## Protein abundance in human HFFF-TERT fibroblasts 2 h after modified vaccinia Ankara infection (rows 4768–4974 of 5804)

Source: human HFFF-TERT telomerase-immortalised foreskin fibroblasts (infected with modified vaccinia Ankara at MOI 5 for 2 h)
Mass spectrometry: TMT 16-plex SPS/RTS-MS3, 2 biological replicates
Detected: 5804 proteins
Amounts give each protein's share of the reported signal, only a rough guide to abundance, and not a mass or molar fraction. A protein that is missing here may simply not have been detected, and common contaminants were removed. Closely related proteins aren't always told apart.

| gene | organism | amount (ppm) |
| --- | --- | --- |
| GOLM1 | Homo sapiens | 19 |
| PIK3CB | Homo sapiens | 19 |
| RTN4IP1 | Homo sapiens | 19 |
| CERS2 | Homo sapiens | 19 |
| SYF2 | Homo sapiens | 19 |
| CCNDBP1 | Homo sapiens | 19 |
| UBP1 | Homo sapiens | 19 |
| PTP4A1 | Homo sapiens | 19 |
| DOP1B | Homo sapiens | 19 |
| MVA185 | Vaccinia virus | 19 |
| SRC | Homo sapiens | 19 |
| TNKS | Homo sapiens | 19 |
| ZMAT2 | Homo sapiens | 19 |
| KIAA1549 | Homo sapiens | 19 |
| CCDC134 | Homo sapiens | 19 |
| SVEP1 | Homo sapiens | 19 |
| UHRF2 | Homo sapiens | 19 |
| SCRN2 | Homo sapiens | 19 |
| OGFRL1 | Homo sapiens | 19 |
| PDZD8 | Homo sapiens | 19 |
| AIFM2 | Homo sapiens | 19 |
| ORC2 | Homo sapiens | 19 |
| RBMX2 | Homo sapiens | 19 |
| MAP3K3 | Homo sapiens | 19 |
| RMND5A | Homo sapiens | 19 |
| LAMA1 | Homo sapiens | 19 |
| PMF1 | Homo sapiens | 19 |
| KNOP1 | Homo sapiens | 19 |
| NUBPL | Homo sapiens | 18 |
| JMJD1C | Homo sapiens | 18 |
| TSC22D1 | Homo sapiens | 18 |
| NOP10 | Homo sapiens | 18 |
| SNX13 | Homo sapiens | 18 |
| PHF2 | Homo sapiens | 18 |
| ANKRD13D | Homo sapiens | 18 |
| CMIP | Homo sapiens | 18 |
| SGSH | Homo sapiens | 18 |
| GGA3 | Homo sapiens | 18 |
| LMAN2L | Homo sapiens | 18 |
| CHCHD1 | Homo sapiens | 18 |
| DHTKD1 | Homo sapiens | 18 |
| MTIF2 | Homo sapiens | 18 |
| VPS37C | Homo sapiens | 18 |
| STX3 | Homo sapiens | 18 |
| DYNLT3 | Homo sapiens | 18 |
| TRAPPC10 | Homo sapiens | 18 |
| IRAK1 | Homo sapiens | 18 |
| DDX59 | Homo sapiens | 18 |
| CSGALNACT2 | Homo sapiens | 18 |
| TRMT2A | Homo sapiens | 18 |
| NAA30 | Homo sapiens | 18 |
| ALG8 | Homo sapiens | 18 |
| CTSZ | Homo sapiens | 18 |
| DCAF7 | Homo sapiens | 18 |
| MCAT | Homo sapiens | 18 |
| SEMA3A | Homo sapiens | 18 |
| SNX7 | Homo sapiens | 18 |
| CLP1 | Homo sapiens | 18 |
| DNAJC17 | Homo sapiens | 18 |
| UBE2S | Homo sapiens | 18 |
| SMYD3 | Homo sapiens | 18 |
| FOXRED1 | Homo sapiens | 18 |
| USP32 | Homo sapiens | 18 |
| CENPL | Homo sapiens | 18 |
| ELP3 | Homo sapiens | 18 |
| METTL2A | Homo sapiens | 18 |
| NECAP1 | Homo sapiens | 18 |
| RASSF1 | Homo sapiens | 18 |
| WASF1 | Homo sapiens | 18 |
| FBXW11 | Homo sapiens | 18 |
| THOC7 | Homo sapiens | 18 |
| KATNA1 | Homo sapiens | 18 |
| ACYP2 | Homo sapiens | 18 |
| DNAH10 | Homo sapiens | 18 |
| CEP78 | Homo sapiens | 18 |
| SMAP1 | Homo sapiens | 18 |
| CHEK2 | Homo sapiens | 18 |
| LRIF1 | Homo sapiens | 18 |
| CDCA5 | Homo sapiens | 18 |
| NAB2 | Homo sapiens | 18 |
| CLNS1A | Homo sapiens | 18 |
| HECW1 | Homo sapiens | 18 |
| HTRA3 | Homo sapiens | 18 |
| PCGF2 | Homo sapiens | 18 |
| DHX37 | Homo sapiens | 18 |
| NEK3 | Homo sapiens | 18 |
| TOPBP1 | Homo sapiens | 18 |
| MTM1 | Homo sapiens | 18 |
| GRAMD1C | Homo sapiens | 18 |
| GNA12 | Homo sapiens | 18 |
| C1GALT1C1 | Homo sapiens | 18 |
| FADS3 | Homo sapiens | 17 |
| VWA5A | Homo sapiens | 17 |
| PTER | Homo sapiens | 17 |
| MAP4K2 | Homo sapiens | 17 |
| TMEM115 | Homo sapiens | 17 |
| COX6A1 | Homo sapiens | 17 |
| CASKIN2 | Homo sapiens | 17 |
| CEP44 | Homo sapiens | 17 |
| UBE2R2 | Homo sapiens | 17 |
| RALGAPB | Homo sapiens | 17 |
| PDPK1 | Homo sapiens | 17 |
| IFT74 | Homo sapiens | 17 |
| FEZ2 | Homo sapiens | 17 |
| GDE1 | Homo sapiens | 17 |
| RAB24 | Homo sapiens | 17 |
| TBX3 | Homo sapiens | 17 |
| THNSL1 | Homo sapiens | 17 |
| RMND1 | Homo sapiens | 17 |
| ZDHHC17 | Homo sapiens | 17 |
| MED23 | Homo sapiens | 17 |
| UXS1 | Homo sapiens | 17 |
| SENP1 | Homo sapiens | 17 |
| SLC35G2 | Homo sapiens | 17 |
| TELO2 | Homo sapiens | 17 |
| LEO1 | Homo sapiens | 17 |
| GCAT | Homo sapiens | 17 |
| PRKD2 | Homo sapiens | 17 |
| DIPK2A | Homo sapiens | 17 |
| MORF4L1 | Homo sapiens | 17 |
| NCOA5 | Homo sapiens | 17 |
| PIAS3 | Homo sapiens | 17 |
| STYX | Homo sapiens | 17 |
| AMOTL2 | Homo sapiens | 17 |
| MED4 | Homo sapiens | 17 |
| GPATCH1 | Homo sapiens | 17 |
| ARL8A | Homo sapiens | 17 |
| RWDD4 | Homo sapiens | 17 |
| LIN54 | Homo sapiens | 17 |
| TRERF1 | Homo sapiens | 17 |
| SLC1A4 | Homo sapiens | 17 |
| MBD1 | Homo sapiens | 17 |
| NDUFB4 | Homo sapiens | 17 |
| OSBPL6 | Homo sapiens | 17 |
| GTPBP2 | Homo sapiens | 17 |
| SLC27A1 | Homo sapiens | 17 |
| STX8 | Homo sapiens | 17 |
| OLFML3 | Homo sapiens | 17 |
| YIF1A | Homo sapiens | 17 |
| EDEM1 | Homo sapiens | 17 |
| ANK1 | Homo sapiens | 17 |
| MBD4 | Homo sapiens | 17 |
| RRAGB | Homo sapiens | 17 |
| PCLAF | Homo sapiens | 17 |
| CCDC12 | Homo sapiens | 17 |
| GNPTAB | Homo sapiens | 17 |
| CAMSAP1 | Homo sapiens | 17 |
| RBMXL3 | Homo sapiens | 17 |
| LRRC41 | Homo sapiens | 17 |
| ARL15 | Homo sapiens | 17 |
| RSL24D1 | Homo sapiens | 17 |
| UBE2T | Homo sapiens | 16 |
| CEP89 | Homo sapiens | 16 |
| LENG8 | Homo sapiens | 16 |
| FLT4 | Homo sapiens | 16 |
| CREB1 | Homo sapiens | 16 |
| HINT2 | Homo sapiens | 16 |
| HAUS5 | Homo sapiens | 16 |
| ZCCHC3 | Homo sapiens | 16 |
| IMP3 | Homo sapiens | 16 |
| BCL2L1 | Homo sapiens | 16 |
| CEP57 | Homo sapiens | 16 |
| CIR1 | Homo sapiens | 16 |
| SMARCAD1 | Homo sapiens | 16 |
| PCCB | Homo sapiens | 16 |
| SLC5A6 | Homo sapiens | 16 |
| TTC13 | Homo sapiens | 16 |
| SCAMP2 | Homo sapiens | 16 |
| CDK17 | Homo sapiens | 16 |
| ATG101 | Homo sapiens | 16 |
| ALG9 | Homo sapiens | 16 |
| PHF19 | Homo sapiens | 16 |
| SERPINF1 | Homo sapiens | 16 |
| ITFG1 | Homo sapiens | 16 |
| ZNF148 | Homo sapiens | 16 |
| PGAM5 | Homo sapiens | 16 |
| MAN2B2 | Homo sapiens | 16 |
| SRXN1 | Homo sapiens | 16 |
| LAYN | Homo sapiens | 16 |
| SP1 | Homo sapiens | 16 |
| RSRC2 | Homo sapiens | 16 |
| C15orf40 | Homo sapiens | 16 |
| EHMT2 | Homo sapiens | 16 |
| MVA127L | Vaccinia virus | 16 |
| MAPK8 | Homo sapiens | 16 |
| TTL | Homo sapiens | 16 |
| EVI5L | Homo sapiens | 16 |
| TTC7A | Homo sapiens | 16 |
| CISD1 | Homo sapiens | 16 |
| MRPL32 | Homo sapiens | 16 |
| NQO2 | Homo sapiens | 16 |
| ATP11B | Homo sapiens | 16 |
| TACO1 | Homo sapiens | 16 |
| TPST1 | Homo sapiens | 16 |
| VMA12 | Homo sapiens | 16 |
| MPG | Homo sapiens | 16 |
| WDR19 | Homo sapiens | 16 |
| MMS22L | Homo sapiens | 16 |
| ZNG1A | Homo sapiens | 16 |
| PIMREG | Homo sapiens | 16 |
| MORF4L2 | Homo sapiens | 16 |
| CLUAP1 | Homo sapiens | 16 |
| SMPD1 | Homo sapiens | 16 |
| DDHD2 | Homo sapiens | 16 |
| GPSM2 | Homo sapiens | 16 |
| GPR89A | Homo sapiens | 16 |
| LCLAT1 | Homo sapiens | 16 |